== rpoZ DNA-directed RNA polymerase subunit omega in Clostridioides difficile ==

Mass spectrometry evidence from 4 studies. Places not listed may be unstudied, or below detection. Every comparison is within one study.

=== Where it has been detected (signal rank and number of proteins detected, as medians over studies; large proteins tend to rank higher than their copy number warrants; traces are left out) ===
- cultured cells (Clostridioides difficile with Agathobacter rectalis) | no. 240 of 1700 (1 study)
- cultured cells | no. 320 of 1600 (3 studies, 220 to 360)

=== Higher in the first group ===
- spores vs vegetative cells [spores of Clostridioides difficile 630 vs vegetative cells of Clostridioides difficile 630 grown in culture]: 2.3x (n=3)